Title: Atg14 – Beclin 1-associated autophagy-related key regulator in Mus musculus

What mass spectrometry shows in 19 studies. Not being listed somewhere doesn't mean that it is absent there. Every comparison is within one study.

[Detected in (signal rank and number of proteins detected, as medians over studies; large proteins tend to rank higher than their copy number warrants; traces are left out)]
* quadriceps muscle | rank 740 of 4000 (1 study)
* hypothalamus | rank 2500 of 6800 (2 studies, 420 to 4600)
* late 2-cell embryo | rank 2800 of 5200 (2 studies, 2800 to 2900)
* MII oocytes | rank 3100 of 5200 (2 studies)
* late 1-cell embryo | rank 3200 of 5200 (2 studies, 3100 to 3200)
* MEF cells | rank 3400 of 5100 (1 study)
* liver | rank 4300 of 7900 (2 studies, 2300 to 6200)
* spermatocytes | rank 4200 of 7000 (1 study)
* spermatogonia | rank 4400 of 7300 (1 study)
* brain | rank 5000 of 9400 (3 studies, 5000 to 5600)
* mast cells | rank 4500 of 6600 (1 study)
* hippocampus | rank 4900 of 7300 (1 study)
* striatum | rank 5600 of 8800 (1 study)
* testis | rank 6000 of 9600 (2 studies, 5500 to 6400)
* kidney | rank 6300 of 11000 (1 study)

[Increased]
* mouse EPP2 pancreatic cancer cells with doxycycline-induced Cas9; Ctu1 knockout vs control, both with 50 nM rapamycin: 1.5x (n=5)
* mouse EPP2 pancreatic cancer cells with doxycycline-induced Cas9; Elp3 knockout vs control, both with 50 nM rapamycin: 1.6x (n=5)
* mouse EPP2 pancreatic cancer cells with doxycycline-induced Cas9; 50 nM rapamycin (40 h) vs DMSO in Elp3 knockout cells: 2.1x (n=5)

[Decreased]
* membrane fraction of bone marrow cells from INR leukemic mice co-cultured with bone marrow endothelial cells; Compound 27 Elovl1 inhibitor (7 days) vs vehicle: 2.1x (n=3)
* liver of mice; CDAHFD vs regular chow: 1.6x (n=6)
* sorted male germ cells from mouse testis; zygotene vs leptotene spermatocytes: 2.2x (n=3)

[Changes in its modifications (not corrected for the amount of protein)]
* S3 phosphorylation (Q8CDJ3): mouse embryonic stem cells grown in SILAC medium; etoposide (0.5 µM, 4 h) vs untreated: 1.6x higher (n=2)
* S9 phosphorylation (Q8CDJ3): ULK1/ULK2 double knockout mouse embryonic fibroblasts; HBSS starvation (1 h) vs fed DMEM, in ULK1-re-expressing cells: 1.6x higher (n=5)
* S9 phosphorylation (Q8CDJ3): ULK1/ULK2 double knockout mouse embryonic fibroblasts; human ULK1 re-expression vs vector control, both starved in HBSS: 2.6x higher (n=5)
* S9 phosphorylation (Q8CDJ3): mouse embryonic stem cells grown in SILAC medium; etoposide (0.5 µM, 4 h) vs untreated: 2.4x higher (n=2)